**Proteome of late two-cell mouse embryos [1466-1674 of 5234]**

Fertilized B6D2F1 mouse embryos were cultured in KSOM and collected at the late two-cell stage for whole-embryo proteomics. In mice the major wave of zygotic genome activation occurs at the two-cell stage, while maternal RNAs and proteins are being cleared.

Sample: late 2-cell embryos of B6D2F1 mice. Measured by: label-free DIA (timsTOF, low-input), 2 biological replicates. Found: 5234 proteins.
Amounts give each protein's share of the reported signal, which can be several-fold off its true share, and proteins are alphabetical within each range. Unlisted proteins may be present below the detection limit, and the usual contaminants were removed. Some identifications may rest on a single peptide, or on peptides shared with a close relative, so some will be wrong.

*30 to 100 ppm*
gene	accession	protein_name
Acad11	Q80XL6	Acyl-CoA dehydrogenase family member 11
Acat2	Q8CAY6	Acetyl-CoA acetyltransferase, cytosolic
Acsl4	Q9QUJ7	Long-chain-fatty-acid--CoA ligase 4
Ado	Q6PDY2	2-aminoethanethiol dioxygenase
Afap1l2	Q5DTU0	Actin filament-associated protein 1-like 2
Afg3l1	Q920A7	Mitochondrial inner membrane m-AAA protease component AFG3L1
Agfg1	Q8K2K6	Arf-GAP domain and FG repeat-containing protein 1
Alad	P10518	Delta-aminolevulinic acid dehydratase
Alg5	Q9DB25	Dolichyl-phosphate beta-glucosyltransferase
Ap3b1	Q9Z1T1	AP-3 complex subunit beta-1
Arhgap17	Q3UIA2	Rho GTPase-activating protein 17
Arhgef16	Q3U5C8	Rho guanine nucleotide exchange factor 16
Armc8	Q9DBR3	Armadillo repeat-containing protein 8
Atp2b1	G5E829	Plasma membrane calcium-transporting ATPase 1
Atp5f1d	Q9D3D9	ATP synthase F(1) complex subunit delta, mitochondrial
Atp6v0a2	P15920	V-type proton ATPase 116 kDa subunit a 2
Atp8a1	P70704	Phospholipid-transporting ATPase IA
Bod1	Q5SQY2	Biorientation of chromosomes in cell division protein 1
Cab39	Q06138	Calcium-binding protein 39
Cacfd1	Q8BG21	Calcium channel flower homolog
Calcoco1	Q8CGU1	Calcium-binding and coiled-coil domain-containing protein 1
Ccdc124	Q9D8X2	Coiled-coil domain-containing protein 124
Ccz1	Q8C1Y8	Vacuolar fusion protein CCZ1 homolog
Cdk2	P97377	Cyclin-dependent kinase 2
Cdk5rap2	Q8K389	CDK5 regulatory subunit-associated protein 2
Cdk5rap3	Q99LM2	CDK5 regulatory subunit-associated protein 3
Chd1l	Q9CXF7	Chromodomain-helicase-DNA-binding protein 1-like
Chmp3	Q9CQ10	Charged multivesicular body protein 3
Ciao1	Q99KN2	Probable cytosolic iron-sulfur protein assembly protein CIAO1
Ciapin1	Q8WTY4	Anamorsin
Clcc1	Q99LI2	Chloride channel CLIC-like protein 1
Clpp	O88696	ATP-dependent Clp protease proteolytic subunit, mitochondrial
Cmtr2	Q8BWQ4	Cap-specific mRNA (nucleoside-2'-O-)-methyltransferase 2
Cnot9	Q9JKY0	CCR4-NOT transcription complex subunit 9
Cops7b	Q8BV13	COP9 signalosome complex subunit 7b
Cox6b2	Q80ZN9	Cytochrome c oxidase subunit 6B2
Csde1	Q91W50	Cold shock domain-containing protein E1
Csnk2a1	Q60737	Casein kinase II subunit alpha
Csnk2b	P67871	Casein kinase II subunit beta
Csrp1	P97315	Cysteine and glycine-rich protein 1
Cutc	Q9D8X1	Copper homeostasis protein cutC homolog
Dcps	Q9DAR7	m7GpppX diphosphatase
Dctn3	Q9Z0Y1	Dynactin subunit 3
Ddhd1	Q80YA3	Phospholipase DDHD1
Ddt	O35215	D-dopachrome decarboxylase
Ddx4	Q61496	ATP-dependent RNA helicase DDX4
Dennd11	Q3UHG7	DENN domain-containing protein 11
Derl1	Q99J56	Derlin-1
Egln1	Q91YE3	Egl nine homolog 1
Eif3h	Q91WK2	Eukaryotic translation initiation factor 3 subunit H
Eps15	P42567	Epidermal growth factor receptor substrate 15
Erlin2	Q8BFZ9	Erlin-2
Ermp1	Q3UVK0	Endoplasmic reticulum metallopeptidase 1
Ethe1	Q9DCM0	Persulfide dioxygenase ETHE1, mitochondrial
Fcsk	Q7TMC8	L-fucose kinase
Fkbp1a	P26883	Peptidyl-prolyl cis-trans isomerase FKBP1A
Flad1	Q8R123	FAD synthase
Flii	Q9JJ28	Protein flightless-1 homolog
Fmnl3	Q6ZPF4	Formin-like protein 3
Fus	P56959	RNA-binding protein FUS
G3bp2	P97379	Ras GTPase-activating protein-binding protein 2
Gak	Q99KY4	Cyclin-G-associated kinase
Gcc2	Q8CHG3	GRIP and coiled-coil domain-containing protein 2
Gclm	O09172	Glutamate--cysteine ligase regulatory subunit
Gfer	P56213	FAD-linked sulfhydryl oxidase ALR
Gltp	Q9JL62	Glycolipid transfer protein
Gna11	P21278	Guanine nucleotide-binding protein subunit alpha-11
Gnas	P63094	Guanine nucleotide-binding protein G(s) subunit alpha isoforms short
Grpel1	Q99LP6	GrpE protein homolog 1, mitochondrial
H2-K1	P01902	H-2 class I histocompatibility antigen, K-D alpha chain
H2ac20/Hist2h2aa1	Q64523	Histone H2A type 2-C
Hacd3	Q8K2C9	Very-long-chain (3R)-3-hydroxyacyl-CoA dehydratase 3
Hdhd5	Q91WM2	Haloacid dehalogenase-like hydrolase domain-containing 5
Hid1	Q8R1F6	Protein HID1
Hmces	Q8R1M0	Abasic site processing protein HMCES
Hmgb1	P63158	High mobility group protein B1
Hprt1	P00493	Hypoxanthine-guanine phosphoribosyltransferase
Hsd17b12	O70503	Very-long-chain 3-oxoacyl-CoA reductase
Hsd17b8	P50171	(3R)-3-hydroxyacyl-CoA dehydrogenase
Hspa1b/Hspa1a	P17879	Heat shock 70 kDa protein 1B
Iars2	Q8BIJ6	Isoleucine--tRNA ligase, mitochondrial
Icmt	Q9EQK7	Protein-S-isoprenylcysteine O-methyltransferase
Irf4	Q64287	Interferon regulatory factor 4
Itm2b	O89051	Integral membrane protein 2B
Kif23	E9Q5G3	Kinesin-like protein KIF23
Kpna7	C0LLJ0	Importin subunit alpha-8
Lin28b	Q45KJ6	Protein lin-28 homolog B
Lmf2	Q8C3X8	Lipase maturation factor 2
Lzic	Q8K3C3	Protein LZIC
Lztfl1	Q9JHQ5	Leucine zipper transcription factor-like protein 1
Macroh2a2	Q8CCK0	Core histone macro-H2A.2
Mcm5	P49718	DNA replication licensing factor MCM5
Mcmbp	Q8R3C0	Mini-chromosome maintenance complex-binding protein
Mcts1	Q9DB27	Malignant T-cell-amplified sequence 1
Men1	O88559	Menin
Mmab	Q9D273	Corrinoid adenosyltransferase MMAB
Mospd1	Q8VEL0	Motile sperm domain-containing protein 1
Mphosph8	Q3TYA6	M-phase phosphoprotein 8
Mpst	Q99J99	3-mercaptopyruvate sulfurtransferase
Msh6	P54276	DNA mismatch repair protein Msh6
Msra	Q9D6Y7	Mitochondrial peptide methionine sulfoxide reductase
Ncald	Q91X97	Neurocalcin-delta
Ncaph	Q8C156	Condensin complex subunit 2
Ndc1	Q8VCB1	Nucleoporin NDC1
Ndufa8	Q9DCJ5	NADH dehydrogenase [ubiquinone] 1 alpha subcomplex subunit 8
Nedd8	P29595	Ubiquitin-like protein NEDD8
Nolc1	E9Q5C9	Nucleolar and coiled-body phosphoprotein 1
Nomo1	Q6GQT9	BOS complex subunit NOMO1
Nono	Q99K48	Non-POU domain-containing octamer-binding protein
Nt5c3b	Q3UFY7	7-methylguanosine phosphate-specific 5'-nucleotidase
Nubpl	Q9CWD8	Iron-sulfur cluster transfer protein NUBPL
Nudcd2	Q9CQ48	NudC domain-containing protein 2
Ociad1	Q9CRD0	OCIA domain-containing protein 1
Oxsr1	Q6P9R2	Serine/threonine-protein kinase OSR1
Pam16	Q9CQV1	Mitochondrial import inner membrane translocase subunit TIM16
Pan3	Q640Q5	PAN2-PAN3 deadenylation complex subunit Pan3
Parp4	E9PYK3	Protein mono-ADP-ribosyltransferase PARP4
Pcbd2	Q9CZL5	Pterin-4-alpha-carbinolamine dehydratase 2
Pcmt1	P23506	Protein-L-isoaspartate(D-aspartate) O-methyltransferase
Pde3a	Q9Z0X4	cGMP-inhibited 3',5'-cyclic phosphodiesterase 3A
Pex6	Q99LC9	Peroxisomal ATPase PEX6
Pitpnb	P53811	Phosphatidylinositol transfer protein beta isoform
Pnp	P23492	Purine nucleoside phosphorylase
Polb	Q8K409	DNA polymerase beta
Ppih	Q9D868	Peptidyl-prolyl cis-trans isomerase H
Ppm1a	P49443	Protein phosphatase 1A
Ppp1cc	P63087	Serine/threonine-protein phosphatase PP1-gamma catalytic subunit
Ppp1r8	Q8R3G1	Nuclear inhibitor of protein phosphatase 1
Prkaca	P05132	cAMP-dependent protein kinase catalytic subunit alpha
Prmt7	Q922X9	Protein arginine N-methyltransferase 7
Prxl2a	Q9CYH2	Peroxiredoxin-like 2A
Ptgr1	Q91YR9	Prostaglandin reductase 1
Pts	Q9R1Z7	6-pyruvoyl tetrahydrobiopterin synthase
Pttg1ip	Q8R143	Pituitary tumor-transforming gene 1 protein-interacting protein
Rab12	P35283	Ras-related protein Rab-12
Rab5b	P61021	Ras-related protein Rab-5B
Rab9b	Q8BHH2	Ras-related protein Rab-9B
Rabl3	Q9D4V7	Rab-like protein 3
Rae1	Q8C570	mRNA export factor
Ranbp9	P69566	Ran-binding protein 9
Rangap1	P46061	Ran GTPase-activating protein 1
Rasa2	P58069	Ras GTPase-activating protein 2
Rdh10	Q8VCH7	Retinol dehydrogenase 10
Rer1	Q9CQU3	Protein RER1
Rictor	Q6QI06	Rapamycin-insensitive companion of mTOR
Rnf14	Q9JI90	E3 ubiquitin-protein ligase RNF14
Rnf25	Q9QZR0	E3 ubiquitin-protein ligase RNF25
Rnf34	Q99KR6	E3 ubiquitin-protein ligase RNF34
Rnh1	Q91VI7	Ribonuclease inhibitor
Rnmt	Q9D0L8	mRNA cap guanine-N(7) methyltransferase
Rock2	P70336	Rho-associated protein kinase 2
Rps15	P62843	Small ribosomal subunit protein uS19
Rps26	P62855	Small ribosomal subunit protein eS26
Rps6	P62754	Small ribosomal subunit protein eS6
Rps6ka3	P18654	Ribosomal protein S6 kinase alpha-3
Rras2	P62071	Ras-related protein R-Ras2
Rrm1	P07742	Ribonucleoside-diphosphate reductase large subunit
Sarnp	Q9D1J3	SAP domain-containing ribonucleoprotein
Scamp1	Q8K021	Secretory carrier-associated membrane protein 1
Scamp2	Q9ERN0	Secretory carrier-associated membrane protein 2
Scamp5	Q9JKD3	Secretory carrier-associated membrane protein 5
Sec23ip	Q6NZC7	SEC23-interacting protein
Septin11	Q8C1B7	Septin-11
Sf3a1	Q8K4Z5	Splicing factor 3A subunit 1
Sh3glb1	Q9JK48	Endophilin-B1
Slain1	Q68FF7	SLAIN motif-containing protein 1
Slain2	Q8CI08	SLAIN motif-containing protein 2
Slc23a2	Q9EPR4	Solute carrier family 23 member 2
Slc44a2	Q8BY89	Choline transporter-like protein 2
Snrpa1	P57784	U2 small nuclear ribonucleoprotein A'
Snx11	Q91WL6	Sorting nexin-11
Sorbs2	Q3UTJ2	Sorbin and SH3 domain-containing protein 2
Spcs2	Q9CYN2	Signal peptidase complex subunit 2
Specc1l	Q2KN98	Cytospin-A
Spp2	Q8K1I3	Secreted phosphoprotein 24
Spr	Q64105	Sepiapterin reductase
Ssbp1	Q9CYR0	Single-stranded DNA-binding protein, mitochondrial
Stambp	Q9CQ26	STAM-binding protein
Stard3nl	Q9DCI3	STARD3 N-terminal-like protein
Stom	P54116	Stomatin
Stt3b	Q3TDQ1	Dolichyl-diphosphooligosaccharide--protein glycosyltransferase subunit STT3B
Tax1bp1	Q3UKC1	Tax1-binding protein 1 homolog
Tbc1d14	Q8CGA2	TBC1 domain family member 14
Tfrc	Q62351	Transferrin receptor protein 1
Thg1l	Q9CY52	Probable tRNA(His) guanylyltransferase
Tiparp	Q8C1B2	Protein mono-ADP-ribosyltransferase TIPARP
Tjp1	P39447	Tight junction protein 1
Tln2	Q71LX4	Talin-2
Tmem11	Q8BK08	Transmembrane protein 11, mitochondrial
Tmod3	Q9JHJ0	Tropomodulin-3
Tmpo	Q61029	Lamina-associated polypeptide 2, isoforms beta/delta/epsilon/gamma
Tollip	Q9QZ06	Toll-interacting protein
Trappc13	Q3TIR1	Trafficking protein particle complex subunit 13
Trip13	Q3UA06	Pachytene checkpoint protein 2 homolog
Trps1	Q925H1	Zinc finger transcription factor Trps1
Ube2o	Q6ZPJ3	(E3-independent) E2 ubiquitin-conjugating enzyme UBE2O
Ufc1	Q9CR09	Ubiquitin-fold modifier-conjugating enzyme 1
Ufd1	P70362	Ubiquitin recognition factor in ER-associated degradation protein 1
Uqcc1	Q9CWU6	Ubiquinol-cytochrome c reductase complex assembly factor 1
Usp19	Q3UJD6	Ubiquitin carboxyl-terminal hydrolase 19
Uvrag	Q8K245	UV radiation resistance-associated protein
Vps4b	P46467	Vacuolar protein sorting-associated protein 4B
Vps51	Q3UVL4	Vacuolar protein sorting-associated protein 51 homolog
Vwa8	Q8CC88	von Willebrand factor A domain-containing protein 8
Wdr26	Q8C6G8	WD repeat-containing protein 26
Wdr48	Q8BH57	WD repeat-containing protein 48
Wwc2	Q6NXJ0	Protein WWC2
Xpo1	Q6P5F9	Exportin-1
Xrcc4	Q924T3	DNA repair protein XRCC4